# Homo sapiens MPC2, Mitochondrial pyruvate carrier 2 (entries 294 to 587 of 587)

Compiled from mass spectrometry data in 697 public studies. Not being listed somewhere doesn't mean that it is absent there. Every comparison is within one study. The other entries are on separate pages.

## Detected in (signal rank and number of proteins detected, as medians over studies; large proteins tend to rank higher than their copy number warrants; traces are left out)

cervical squamous cell carcinoma cells	rank 3200 of 6300 (1 study)
neural stem cells	rank 3700 of 8400 (2 studies, 3600 to 3900)
HUVEC	rank 3500 of 7500 (4 studies, 1900 to 4900)
PNT1A cells	rank 3000 of 5300 (1 study)
skin	rank 2600 of 4100 (2 studies, 1600 to 3700)
IMR-90 cells	rank 3600 of 7500 (1 study)
skeletal muscle myotubes	rank 2500 of 3600 (1 study)
trophectoderm-like cells	rank 3800 of 8600 (1 study)
SK-HEP-1 cells	rank 2500 of 3600 (1 study)
NCI-H929 cells	rank 3900 of 8500 (1 study)
keratinocytes	rank 2800 of 4600 (2 studies, 2500 to 3200)
OCI-AML3 cells	rank 2800 of 4300 (1 study)
Caco-2 cells	rank 2900 of 4900 (4 studies, 1000 to 4200)
THP-1 macrophages (Homo sapiens with Vaccinia virus)	rank 3600 of 7200 (1 study)
HCT116 cells	rank 3700 of 7700 (8 studies, middle half 3600 to 4300)
mature monocyte-derived dendritic cells (Homo sapiens with human herpesvirus 2)	rank 2600 of 3800 (1 study)
kidney tubules	rank 3000 of 5000 (1 study)
HAP1 cells	rank 3600 of 7100 (7 studies, 1900 to 4400)
SK-MEL-28 cells	rank 4400 of 11000 (1 study)
A431 cells	rank 3800 of 7900 (3 studies, 2900 to 3900)
MDA-MB-231 cells	rank 3300 of 5800 (14 studies, middle half 3200 to 3900)
intracellular in epithelial cells (Pseudomonas aeruginosa with Homo sapiens)	rank 2800 of 4200 (1 study)
SW620 cells	rank 3500 of 6500 (1 study)
Ishikawa cells	rank 3200 of 5400 (2 studies, 2700 to 3600)
GAMG cells	rank 3500 of 6600 (1 study)
Flp-In T-REx 293 cells	rank 3900 of 8300 (1 study)
astrocytes	rank 3200 of 5600 (1 study)
GP2d cells	rank 3400 of 6200 (1 study)
HCCLM3 cells	rank 3300 of 5800 (1 study)
skull	rank 3100 of 5100 (1 study)
KYSE-270 cells	rank 4000 of 8300 (1 study)
AC16 cells	rank 3500 of 6500 (2 studies, 3100 to 4000)
22Rv1 cells	rank 3100 of 5100 (4 studies, 1200 to 3300)
blood neutrophils	rank 3000 of 4700 (2 studies, 2800 to 3200)
DKFZ-BT40 cells	rank 3300 of 5600 (1 study)
MUTZ-3 cells	rank 2900 of 4200 (1 study)
KM12C cells	rank 3700 of 6800 (1 study)
BLM cells	rank 3900 of 7700 (1 study)
MDA-MB-231-LM2 cells	rank 3300 of 5600 (1 study)
A375 cells	rank 3700 of 6900 (6 studies, 2400 to 5800)
PC-3 cells	rank 3600 of 6400 (4 studies, 2500 to 4600)
transplanted colon organoids	rank 3100 of 4700 (1 study)
induced pluripotent stem cells	rank 4000 of 7800 (8 studies, middle half 3700 to 4200)
proximal tubular epithelial cells	rank 3600 of 6400 (1 study)
Ewing sarcoma xenograft tumors (Homo sapiens with Mus musculus)	rank 3400 of 5600 (1 study)
iPSC-derived astrocytes (Homo sapiens with JC polyomavirus)	rank 4000 of 7600 (1 study)
SNU-C5 cells (Homo sapiens with Escherichia coli)	rank 4400 of 9100 (1 study)
MRC-5 cells (Homo sapiens with Simian adenovirus Y25 with Severe acute respiratory syndrome coronavirus 2)	rank 3600 of 5900 (1 study)
cancer cell lines	rank 3900 of 6900 (2 studies, 3100 to 4600)
MCF-7 cells	rank 3800 of 6900 (13 studies, middle half 2600 to 4500)
OVSAHO cells	rank 3300 of 5000 (1 study)
breast tumor	rank 3500 of 5700 (2 studies, 2800 to 4200)
hippocampal graft (Homo sapiens with Mus musculus)	rank 4100 of 7600 (1 study)
T24 cells	rank 4100 of 7700 (2 studies, 3900 to 4400)
HFFF-TERT fibroblasts (Homo sapiens with Human betaherpesvirus 5)	rank 3700 of 6200 (1 study)
urinary bladder	rank 3200 of 4600 (1 study)
iPSC-derived cortical neurons	rank 3500 of 5500 (2 studies, 2600 to 4400)
induced neurons	rank 4100 of 7600 (3 studies, 2900 to 4900)
intestinal epithelial cell monolayers	rank 3500 of 5500 (1 study)
fibroblasts (Homo sapiens with human cytomegalovirus)	rank 3900 of 6600 (1 study)
MRC-5 cells	rank 3700 of 5900 (1 study)
Caco-2 cells (Homo sapiens with Severe acute respiratory syndrome coronavirus 2)	rank 3700 of 6100 (2 studies, 3200 to 4200)
Hs 578T cells	rank 3600 of 5800 (1 study)
DKFZ-BT66 cells	rank 3600 of 5700 (1 study)
SNU-C5 cells	rank 4300 of 8000 (1 study)
embryonic stem cells	rank 4000 of 6900 (1 study)
HEL cells	rank 3600 of 5500 (1 study)
A549-ACE2 cells	rank 3500 of 5100 (1 study)
T-ALL cells	rank 4200 of 7500 (1 study)
CD4+CCR6+ T cells	rank 3400 of 5000 (1 study)
SKM-1 cells	rank 3800 of 6000 (1 study)
RCC4 cells	rank 3900 of 6300 (1 study)
colon organoids	rank 4300 of 7500 (1 study)
brain organoids (Homo sapiens with Oropouche virus)	rank 3600 of 5200 (1 study)
BT-549 cells	rank 4200 of 7000 (1 study)
SU.86.86 cells	rank 4400 of 7900 (1 study)
pelvis	rank 3700 of 5400 (1 study)
colon cancer cells	rank 3900 of 6100 (1 study)
RKO cells	rank 3700 of 5500 (2 studies, 2300 to 5200)
breast	rank 4300 of 7300 (1 study)
head and neck squamous cell carcinoma tumor	rank 4900 of 9200 (1 study)
JJN-3 cells	rank 4700 of 8400 (1 study)
AsPC-1 cells	rank 4200 of 6700 (1 study)
PANC-1 cells	rank 4600 of 7800 (1 study)
HFFF2 cells (Homo sapiens with Human betaherpesvirus 5)	rank 4300 of 6800 (1 study)
1321N1 cells	rank 5400 of 11000 (1 study)
endothelial colony forming cells	rank 4800 of 8300 (1 study)
HUVEC-CS cells	rank 4000 of 5900 (1 study)
NCI-H2030 cells	rank 4200 of 6500 (2 studies, 3300 to 5100)
pericytes	rank 4200 of 6500 (1 study)
MOLT-4 cells	rank 4200 of 6100 (1 study)
NCI-H1568 cells	rank 4500 of 7200 (1 study)
LPS141 cells	rank 4400 of 6600 (1 study)
cholangiocytes	rank 4700 of 7500 (1 study)
OPM-2 cells	rank 4900 of 8100 (1 study)
iPSC-derived neuronal cells	rank 4700 of 7600 (1 study)
lung	rank 5100 of 8800 (3 studies, 3800 to 5500)
hESC-derived organoids	rank 4600 of 7200 (1 study)
MEL202 R625G-DEG cells	rank 4900 of 7900 (1 study)
SW1990 cells	rank 4600 of 7000 (1 study)
fibroblasts (Homo sapiens with Human betaherpesvirus 5)	rank 4600 of 6900 (1 study)
HFFF2 cells	rank 4500 of 6700 (1 study)
SK-MEL-2 cells	rank 4500 of 6600 (1 study)
U1 cells (Homo sapiens with Human immunodeficiency virus 1)	rank 4500 of 6400 (1 study)
prefrontal cortex	rank 5200 of 8500 (1 study)
OVCAR-8 cells	rank 4600 of 6600 (1 study)
melanoma	rank 4900 of 7300 (1 study)
gastric cancer cell lines	rank 4900 of 7500 (1 study)
iPSC-derived neural cells	rank 5200 of 8300 (1 study)
medulloblastoma	rank 5100 of 7700 (2 studies, 4600 to 5600)
iPSC-derived retinal pigment epithelium	rank 5100 of 7600 (1 study)
NALM-6 cells	rank 5300 of 8100 (1 study)
LS1034 cells	rank 5300 of 7900 (1 study)
medulloblastoma tumor	rank 5600 of 8300 (1 study)

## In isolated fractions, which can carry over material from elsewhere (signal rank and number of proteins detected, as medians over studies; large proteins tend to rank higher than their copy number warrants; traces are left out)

kidney tubulointerstitium, cellular fraction	rank 250 of 2000 (1 study)
HEK293T cells, mitochondria	rank 300 of 2800 (3 studies, 260 to 670)
liver, low-speed pellet	rank 410 of 3600 (1 study)
glomerulus, cellular fraction	rank 370 of 2300 (1 study)
SK-N-BE(2)-C cells, plasma membrane	rank 590 of 4900 (1 study)
skeletal muscle, mitochondria-enriched fraction	rank 280 of 1100 (1 study)
cerebral cortex, sarkosyl-insoluble fraction	rank 370 of 1800 (1 study)
liver, microsomes	rank 590 of 3800 (1 study)
pancreatic stellate cells, cell surface	rank 400 of 1800 (1 study)
adipocytes, mitochondria	rank 450 of 2000 (1 study)
U2OS cells, mitochondria-enriched membranes	rank 680 of 3900 (1 study)
angular gyrus, Sarkosyl-soluble fraction	rank 700 of 4000 (1 study)
fibroblasts, mitochondria-enriched membranes	rank 620 of 3100 (1 study)
THP-1 macrophages, lipid droplets	rank 470 of 1600 (1 study)
HEK293 cells, mitochondria	rank 1000 of 5600 (4 studies, 770 to 2100)
P493-6 cells, membranes	rank 740 of 2700 (1 study)
HCT116 cells, mitochondria	rank 750 of 2700 (1 study)
brain white matter, myelin	rank 1100 of 4600 (1 study)
U2OS cells, mitochondrial membranes	rank 1000 of 3600 (1 study)
cerebral cortex, microvessels	rank 1300 of 6100 (1 study)
SK-N-AS cells, plasma membrane	rank 1300 of 4400 (1 study)
IMR-90 cells, soluble fraction	rank 1800 of 7100 (1 study)
iPSC-derived cardiac fibroblast matrix, decellularized extracellular matrix	rank 1600 of 5700 (1 study)
spinal cord, synaptoneurosomes	rank 1600 of 5500 (1 study)
IMR-90 cells, insoluble fraction	rank 1900 of 7300 (1 study)
glioblastoma cells, mitochondria-associated membranes	rank 2200 of 7500 (1 study)

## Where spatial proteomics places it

mitochondrion	U2OS cells, NCI-H1568 cells, NCI-H1975 cells, NCI-H2009 cells, NCI-H727 cells, Flp-In 293 cells, MRC-5 cells, fibroblasts, liver, HEK293 cells, SGBS adipocytes, iNeurons, iPSC-CMs

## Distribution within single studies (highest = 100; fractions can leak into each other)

liver cancer cell lines 100, biliary tract cancer cell lines 80, pleura cancer cell lines 76, breast cancer cell lines 64, down to prostate cancer cell lines 25
SK-BR-3 cells 100, HCC1187 cells 62, HCC1954 cells 59, HCC1569 cells 51, down to BT-549 cells 35
HCC1419 cells 100, T47D cells 72, BT-20 cells 60, MCF7 cells 60, down to SUM149PT cells 46
HCC2157 cells 100, HCC1599 cells 92, MDA-MB-468 cells 82, MDA-MB-453 cells 80, down to HCC1937 cells 53
hepatocytes 100, hepatic stellate cells 4, Kupffer cells 4, liver sinusoidal endothelial cells 1
SK-MEL-1 cells 100, SK-MEL-3 cells 69, RPMI-7951 cells 66, G-361 cells 51, down to A375 cells 33
TT cells 100, COR-L24 cells 27, KYSE-270 cells 19, SU.86.86 cells 13
Caco-2 cells membranes 100, SK-BR-3 cells membranes 76, PNT2 cells membranes 31
iPSC-derived endothelial cells 100, HUVEC 54, induced pluripotent stem cells 30
Jurkat cells 100, HEK293T cells 59, CAL-33 cells 42, SK-N-AS cells 27
adipocytes 100, white adipose tissue 26, stromal vascular fraction 17
Hep3B cells 100, Huh7 cells 75, HuH-1 cells 68, PLC/PRF/5 cells 52, down to HLE cells 5
K562 cells 100, Jurkat cells 81, NCI-H1975 cells 60, SK-MEL-2 cells 59, down to SK-MEL-147 cells 10
Hep3B cells 100, Huh7 cells 76, HuH-1 cells 68, HepG2 cells 52, down to PH5CH-LTm cells 2
GIN31 cells 100, GIN8 cells 58, astrocytes 45, GIN28 cells 42
NOMO-1 cells 100, K562 cells 59, MOLM-16 cells 26
fractions of MDA-MB-231 cells: motile vesicles 100, large extracellular vesicles 93, blebbisomes 65, small extracellular vesicles 1

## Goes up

ITM2B knockdown vs control — migrasomes purified from human 786-O renal carcinoma cells — 1.6-fold (n=3)
NS1 G184R vs NS1 G184 virus (F103/M106 background) — human A549 cells — quantified only in FM G184R (n=6)
NS1 G184R vs NS1 G184 virus (dsRNA-binding mutant, F103/M106 background) — human A549 cells — quantified only in dsRBD mutant FM G184R (n=6)
EBV infection (4 days) vs uninfected — primary B cells isolated from human peripheral blood and cultured — 1.5-fold (n=3)
adipogenic differentiation (14 days) vs undifferentiated — human bone marrow-derived mesenchymal stromal cells expanded in culture — 4-fold (n=5)
IMT1 (96 h) vs untreated — cultured human cancer cells — 1.5-fold (n=5)
day 70 vs day 0 of differentiation — human cerebral organoids derived from stem cells — 1.5-fold (n=4)
day 120 vs day 0 of differentiation — human cerebral organoids derived from stem cells — 2-fold (n=4)
differentiated cells vs stem cells — differentiated epithelial cells of human colon organoids grown in vitro vs stem cells of human colon organoids grown in vitro — 1.9-fold (n=3)
cortical organoids (IDMA medium) vs undifferentiated iPSCs — 10-week cortical organoids differentiated from human induced pluripotent stem cells vs human induced pluripotent stem cells (UCLiOO017-A-1 line) — quantified only in IDMA organoid (n=3)
cortical organoids (BrainPhys medium) vs undifferentiated iPSCs — 10-week cortical organoids differentiated from human induced pluripotent stem cells vs human induced pluripotent stem cells (UCLiOO017-A-1 line) — quantified only in BrainPhys organoid (n=3)
omipalisib vs DMSO — CT5-3hTERT cancer-associated fibroblast spheroids — 1.7-fold (n=3)
conversion into adipocyte-like cells vs non-converted fibroblasts — normal human dermal fibroblasts cultured in vitro — 3.5-fold (n=6)
30 days of differentiation vs undifferentiated stem cells — human neocortex-derived neuroepithelial stem cell cultures — 28-fold (n=3)
60 days of differentiation vs undifferentiated stem cells — human neocortex-derived neuroepithelial stem cell cultures — 100-fold (n=3)
90 days of differentiation vs undifferentiated stem cells — human neocortex-derived neuroepithelial stem cell cultures — 160-fold (n=3)
120 days of differentiation vs undifferentiated stem cells — human neocortex-derived neuroepithelial stem cell cultures — 8.5-fold (n=2)
rosiglitazone vs solvent control — adipocytes differentiated in culture from stromal vascular fraction cells of human subcutaneous adipose tissue — 12-fold (n=7)
MFN2-FLAG re-expression vs MFN2 knockout — human HEK293 cells — 1.6-fold (n=5)
hypoxia (1% O2, 1 week) vs normoxia (21% O2) — human HEK293 wild-type cells — 2-fold (n=3)
testosterone, follistatin and myokine cocktail combined vs untreated — human embryonic stem cell-derived skeletal muscle myotubes (GENEA016 line) differentiated in culture — 2.8-fold (n=3)
follistatin vs untreated — human embryonic stem cell-derived skeletal muscle myotubes (GENEA016 line) differentiated in culture — 2.1-fold (n=3)
replicative senescent vs proliferative, both ATP-supplemented — NP-40-insoluble fraction of human IMR90 lung fibroblasts — 1.7-fold (n=4)
Inflachromene (5 days) vs untreated — proliferative early-passage human IMR90 lung fibroblasts — 2-fold (n=3)
induced hepatocytes vs iPSCs, both control — induced hepatocytes differentiated from human iPSCs in culture vs human induced pluripotent stem cells — 11-fold (n=5)
Ngn2-induced neurons (18 days) vs hiPSCs — human hiPSC-derived Ngn2-induced neurons vs human hiPSCs — 7.4-fold (n=2)
day 1 vs day 0 of neuronal differentiation — H9 human embryonic stem cells differentiating into induced neurons by NGN2 induction — 1.4-fold (n=2)
day 2 vs day 0 of neuronal differentiation — H9 human embryonic stem cells differentiating into induced neurons by NGN2 induction — 2-fold (n=2)
day 4 vs day 0 of neuronal differentiation — H9 human embryonic stem cells differentiating into induced neurons by NGN2 induction — 2.3-fold (n=2)
day 6 vs day 0 of neuronal differentiation — H9 human embryonic stem cells differentiating into induced neurons by NGN2 induction — 2.4-fold (n=2); this study has 3 more such comparisons
9 days of differentiation vs undifferentiated iPSCs — human iPSC-derived NGN2-induced glial-free excitatory neurons (igNeurons) differentiated from iPSCs — 1.9-fold (n=3)
day 21 vs day 15 of differentiation — human iPSC-derived NGN2-induced glial-free excitatory neurons (igNeurons) differentiated from iPSCs — 1.6-fold (n=3)
day 40 neurons vs undifferentiated iPSCs — human iPSC-derived NGN2-induced glial-free excitatory neurons (igNeurons) differentiated from iPSCs — 7.4-fold (n=3)
day 7 of neuronal induction vs undifferentiated iPSCs — human iPSC-derived cells carrying doxycycline-inducible NGN2, cultured feeder-free — 2.2-fold (n=3)
day 14 of neuronal induction vs undifferentiated iPSCs — human iPSC-derived cells carrying doxycycline-inducible NGN2, cultured feeder-free — 2.5-fold (n=3)
iPSC-derived endothelial cells (day 21) vs undifferentiated iPSCs — human iPSC-derived endothelial cells vs human induced pluripotent stem cells — 3.4-fold (n=3)
day 17 of differentiation vs day 0 — human induced pluripotent stem cells differentiated into keratinocytes in culture — 3.1-fold (n=5)
day 14 of neuronal differentiation vs undifferentiated iPSCs — human KOLF2.1J iPSCs differentiated into neurons in culture — 2-fold (n=5)
day 21 of neuronal differentiation vs undifferentiated iPSCs — human KOLF2.1J iPSCs differentiated into neurons in culture — 2-fold (n=5)
day 28 of neuronal differentiation vs undifferentiated iPSCs — human KOLF2.1J iPSCs differentiated into neurons in culture — 3-fold (n=5)
day 1 vs day 0 of doxycycline-induced NGN3 differentiation — human NGN3-inducible iPSC-derived neurons (NGN3m line) differentiated in culture — 1.5-fold (n=3)
day 3 vs day 0 of doxycycline-induced NGN3 differentiation — human NGN3-inducible iPSC-derived neurons (NGN3m line) differentiated in culture — 2-fold (n=3)
day 5 vs day 0 of doxycycline-induced NGN3 differentiation — human NGN3-inducible iPSC-derived neurons (NGN3m line) differentiated in culture — 2.2-fold (n=3)
day 9 of differentiation vs day 0 iPSCs — human Ff-I01 iPSCs differentiated into hepatocyte-like cells in 2D culture — 2-fold (n=3)
day 11 of differentiation vs day 0 iPSCs — human Ff-I01 iPSCs differentiated into hepatocyte-like cells in 2D culture — 3-fold (n=3)
day 13 of differentiation vs day 0 iPSCs — human Ff-I01 iPSCs differentiated into hepatocyte-like cells in 2D culture — 9-fold (n=3)
day 17 of differentiation vs day 0 iPSCs — human Ff-I01 iPSCs differentiated into hepatocyte-like cells in 2D culture — 37-fold (n=2)
day 21 of differentiation vs day 0 iPSCs — human Ff-I01 iPSCs differentiated into hepatocyte-like cells in 2D culture — 24-fold (n=3)
basal-out suspension culture vs Matrigel culture, both in differentiation medium for 6 days — human jejunal enteroids derived from adult stem cells — 1.5-fold (n=4)
apical-out suspension culture vs Matrigel culture, both in differentiation medium for 6 days — human jejunal enteroids derived from adult stem cells — 2.1-fold (n=4)
NASH vs healthy liver — liver biopsies from adults — quantified only in NASH (n=4)
apalutamide-resistant vs parental — human LNCaP prostate cancer cells grown as 3D organoids in matrix — quantified only in Apalutamide-resistant 3D (n=4)
PMA (96 h) vs untreated — human MO3.13 oligodendroglial cell line — 2-fold (n=3)
PMA vs untreated — human MO3.13 oligodendroglial cell line — 1.5-fold (n=3)
IGF1 supplementation vs none, day 9 of differentiation — primary human myotubes differentiated in culture from skeletal muscle myoblasts in serum-free medium — 1.5-fold (n=4)
IGF1 supplementation vs none, day 10 of differentiation — primary human myotubes differentiated in culture from skeletal muscle myoblasts in serum-free medium — 1.5-fold (n=4)
day 10 vs day 1 of differentiation, with IGF1 — primary human myotubes differentiated in culture from skeletal muscle myoblasts in serum-free medium — 2.1-fold (n=4)
day 59 duct-like organoids vs day 13 pancreatic progenitors — pancreatic cells differentiated in vitro from human embryonic stem cell line HUES8 — 1.9-fold (n=3)
5 uM brequinar (24 h) vs DMSO — human PaTu-8988T pancreatic cancer cells — 1.4-fold (n=3)
day 18 vs day 0 of neuronal induction, 2D culture — human ReNcell neural stem cells differentiated into neurons — 1.9-fold (n=2)
day 3 vs day 0 of neuronal induction, 3D culture — human ReNcell neural stem cells differentiated into neurons — 1.5-fold (n=2)
day 8 vs day 0 of neuronal induction, 3D culture — human ReNcell neural stem cells differentiated into neurons — 1.8-fold (n=2)
day 18 vs day 0 of neuronal induction, 3D culture — human ReNcell neural stem cells differentiated into neurons — 2.4-fold (n=2)
FT671 vs DMSO, undifferentiated — human SH-SY5Y neuroblastoma cells — 2.1-fold (n=3)
retinoic acid in 10% FBS for 6 days vs undifferentiated — human SH-SY5Y neuroblastoma cells — 6-fold (n=3)
long-term endurance training vs untrained, in men — vastus lateralis skeletal muscle of adult men — 1.4-fold (n=9)
long-term endurance training vs untrained, in women — vastus lateralis skeletal muscle of adult women — 1.3-fold (n=8)
CDS2 knockout vs control sgRNA — human SK-MEL-2 melanoma cells — 1.5-fold (n=4)
day 60 vs day 40 — intact dorsal forebrain-enriched telencephalic organoids grown from human H9 embryonic stem cells — 1.3-fold (n=3)
MVA infection (12 h) vs mock-infected (12 h) — PMA-differentiated human THP-1 macrophages — 1.3-fold (n=2)
PMA-differentiated M0 macrophages vs undifferentiated THP-1 monocytes — PMA-differentiated human THP-1 macrophages vs human THP-1 cells — 3.6-fold (n=3)
2% DMSO vs N2B27 medium without DMSO — human naive pluripotent stem cells differentiated in 2D culture toward trophectoderm — 1.7-fold
temozolomide for 6 days vs untreated — human U251 glioblastoma cells under continuous temozolomide treatment — 2-fold (n=5)
1 nM R1881 for 28 h vs DMSO — human VCaP prostate cancer cells after 2 days in hormone-deprived medium — 1.5-fold (n=3)
TA shRNA knockdown vs no knockdown, both with doxycycline for 9 days — human WaGa Merkel cell carcinoma cells — 1.6-fold (n=3)

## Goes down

long-term zinc treatment vs untreated — human 22Rv1 prostate cancer cells — 2.4-fold (n=3)
22Rv1 prostate cancer cells vs benign RWPE-1 cells, both in MEM — human 22Rv1 prostate cancer cells vs human RWPE-1 benign prostate epithelial cells — 2.8-fold (n=3)
PR8 wild-type influenza A virus infection vs mock — human A549 cells — 1.7-fold (n=6)
TGS1 knockdown vs control shRNA — human acute myeloid leukaemia cells — 1.7-fold (n=3)
prototypic OROV BeAn infection vs mock — brain organoids derived from human induced pluripotent stem cells — 1.7-fold (n=3)
primary colorectal cancer tumour vs normal colon tissue — formalin-fixed paraffin-embedded tissue from colorectal cancer patients — 1.6-fold (n=16)
primary colorectal carcinoma vs normal adjacent mucosa — colon tissue of patients with metastatic colorectal cancer — 2.7-fold (n=4)
colorectal cancer tumor vs adjacent normal tissue — colon tissue from colorectal cancer patients — 1.6-fold (n=45)
Orf9b expression vs mock, in TOM70 knockdown cells — human HEK293 cells grown on glucose medium — quantified only in TOM70 KD mock (n=4)
MFN2 knockout vs wild type — human HEK293 cells — 1.5-fold (n=5)
HNF4A DNA-binding domain deletion vs wild type, at day 9 — hepatic progenitor cells (day 9 of differentiation) derived from human embryonic stem cells — 2.3-fold (n=4)
HNF4A DNA-binding domain deletion vs wild type, at day 16 — immature hepatocytes (day 16 of differentiation) derived from human embryonic stem cells — 4.7-fold (n=4)
iPSC 201B7 vs parental dermal fibroblasts — human induced pluripotent stem cells 201B7 vs human dermal fibroblasts HDF1388 in culture — 4.2-fold (n=3)
diabetic kidney disease vs non-diseased kidney — formalin-fixed paraffin-embedded kidney explant tissue from humans — 2.3-fold (n=5)
day 34 vs day 22 of differentiation — kidney organoids differentiated from human induced pluripotent stem cells — 1.9-fold (n=3)
hepatocellular carcinoma tumor vs adjacent non-tumor tissue — liver tissue from patients with hepatocellular carcinoma — 2.4-fold (n=124)
lymphocyte-rich hepatocellular carcinoma vs adjacent normal tissue — formalin-fixed paraffin-embedded liver tissue from patients with hepatocellular carcinoma — 2.3-fold (n=13)
severe alcohol-related hepatitis vs healthy liver — RIPA-soluble protein fraction of human liver tissue — 3-fold (n=11)
alcohol-related cirrhosis vs healthy liver — RIPA-soluble protein fraction of human liver tissue — 2.1-fold (n=11)
squamous cell carcinoma vs adenocarcinoma — early-stage non-small cell lung cancer tumours — 1.3-fold (n=32)
large cell carcinoma vs adenocarcinoma — early-stage non-small cell lung cancer tumours — 1.3-fold (n=22)
JPH203 plus MK-2206 vs JPH203 alone — human MIA PaCa-2 pancreatic cancer cells — 1.3-fold (n=3)
TA shRNA knockdown vs wild type (10 days) — human MKL-1 Merkel cell carcinoma cells — 1.6-fold (n=3)
M2c (M-CSF, then IL-10) vs M1 (GM-CSF, then LPS and IFN-γ) — primary human monocyte-derived macrophages differentiated in vitro from blood CD14+ monocytes — 4.1-fold (n=4)
acinar cell carcinoma vs normal — formalin-fixed paraffin-embedded pancreas tissue from people — 1.6-fold (n=9)
pancreatoblastoma vs normal — formalin-fixed paraffin-embedded pancreas tissue from people — 2-fold (n=9)
pancreatic ductal adenocarcinoma vs normal — formalin-fixed paraffin-embedded pancreas tissue from people — 2.1-fold (n=9)
PC3 prostate cancer cells vs benign RWPE-1 cells, both in MEM — human PC3 prostate cancer cells vs human RWPE-1 benign prostate epithelial cells — 5.4-fold (n=3)
STAU1 knockdown vs control — human RD embryonal rhabdomyosarcoma cells — 1.9-fold (n=3)
12 h after enzymatic dissociation vs undissociated monolayer — human induced pluripotent stem cell-derived retinal pigment epithelium monolayers — 1.3-fold (n=3)
retinoic acid (7 days) vs vehicle — human SH-SY5Y neuroblastoma cells — quantified only in vehicle 7 d (n=3)
3D culture vs 2D culture — human SK-HEP-1 hepatocellular carcinoma cells — 1.7-fold (n=4)
periprosthetic joint infection vs non-infectious arthroplasty failure — sonicate fluid from arthroplasty components removed at revision surgery from people — 2.2-fold (n=24)
Semliki Forest virus infection vs mock — human THP-1 cells — 1.8-fold (n=4)

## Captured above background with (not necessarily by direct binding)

PHB2-BirA*-Flag pull-down vs BirA*-Flag alone — streptavidin pull-downs from human cultured cells expressing BirA*-Flag fusions — 4.2-fold (n=3)
RPAP3 BioID vs EGFP BioID, with FBS — streptavidin pull-downs of BioID-labelled proteins from human Flp-In T-REx 293 cells — 2.3-fold (n=3)
RPAP3 BioID vs EGFP BioID, starvation — streptavidin pull-downs of BioID-labelled proteins from human Flp-In T-REx 293 cells — 2.4-fold (n=3)
UXT BioID vs EGFP BioID, with FBS — streptavidin pull-downs of BioID-labelled proteins from human Flp-In T-REx 293 cells — 2.3-fold (n=3)
UXT BioID vs EGFP BioID, starvation — streptavidin pull-downs of BioID-labelled proteins from human Flp-In T-REx 293 cells — 2.3-fold (n=3)
FLAG-SFXN4 pull-down vs control pull-down — anti-FLAG pull-downs from human HEK293 cells — quantified only in FLAG-SFXN4 (n=3)
FLAG-TOM20 pull-down vs control pull-down — anti-FLAG pull-downs of mitochondria from human HEK293 Flp-In T-REx cells — 2.7-fold (n=4)

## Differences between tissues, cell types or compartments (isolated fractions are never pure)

primary adipocytes vs stromal vascular fraction — Homo sapiens — 5.7-fold higher (n=7)
density fraction 4 (endo-lysosomal-enriched EVs) vs fraction 1 (plasma membrane-enriched EVs) — extracellular vesicles isolated by density gradient from postmortem brain tissue of individuals with Alzheimer's disease — 2.1-fold higher (n=8)
density fraction 7 (mitochondria-enriched EVs) vs fraction 4 (endo-lysosomal-enriched EVs) — extracellular vesicles isolated by density gradient from postmortem brain tissue of individuals with Alzheimer's disease — 4.2-fold higher (n=8)
density fraction 8 vs fraction 1 — extracellular vesicles isolated by density gradient from postmortem brain tissue of individuals with Alzheimer's disease — 19-fold higher (n=5)
membrane/organelle fraction vs cytosol, resting cells — Homo sapiens CD4+ T cells — 2.8-fold higher (n=3)
FOXJ1-positive vs FOXJ1-negative epithelium — laser-microdissected epithelial cells from human fallopian tube lesions and high-grade serous carcinoma — 1.8-fold higher (n=25)
HCT116 vs HCT15 cells, both with BSA vehicle — Homo sapiens — 2.1-fold lower (n=6)
hepatic stellate cells vs hepatocytes — Homo sapiens — 20-fold lower (n=3)
HepG2 cells vs PH5CH hepatocytes — Homo sapiens — 6-fold higher (n=3)
Huh-7 Lunet hepatoma cells vs HEK293 cells — Homo sapiens — quantified only in Huh-7 Lunet (n=4)
HUVECs vs iPSCs — Homo sapiens — 1.8-fold higher (n=3)
hiPS cells vs HEK293 cells, both carrying inducible KRAB-dCas9 — Homo sapiens — 2.4-fold lower (n=3)
liver sinusoidal endothelial cells vs hepatocytes — Homo sapiens — 81-fold lower (n=3)
MoVes vs small EVs — extracellular vesicles from human MDA-MB-231 breast cancer cells — 120-fold higher (n=3)
hSYN1::dTomato+ neurons vs SOX2::EGFP+ progenitors at day 60 — Homo sapiens — 1.6-fold higher (n=3)
ductal organoids vs exocrine tissue — Homo sapiens — 3.4-fold lower (n=2)
SCC-25 cells vs HSC-6 cells — Homo sapiens — 1.6-fold higher (n=3)
type II vs type I fibers, before training — Homo sapiens skeletal muscle — 1.7-fold lower (n=12)
fast-twitch vs slow-twitch fibers, before training — Homo sapiens skeletal muscle fibers — 1.9-fold lower (n=5)
whole adipose tissue vs stromal vascular fraction — Homo sapiens — 1.6-fold higher (n=7)